== Transcriptional antiterminator, BglG family (SAUSA300_2575) in Staphylococcus aureus ==

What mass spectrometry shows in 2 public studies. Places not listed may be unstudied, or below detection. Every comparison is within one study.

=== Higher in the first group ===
cells of Staphylococcus aureus USA300 LAC grown in TSB; 6 h vs 3 h of growth: 2.7x (n=4)
cells of Staphylococcus aureus USA300 LAC grown in TSB; 16 h vs 3 h of growth: 4x (n=4)

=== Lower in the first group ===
Staphylococcus aureus USA300 Lac (JE2) cells; 6 µM L15 (5 h) vs DMSO: 3.8x (n=4)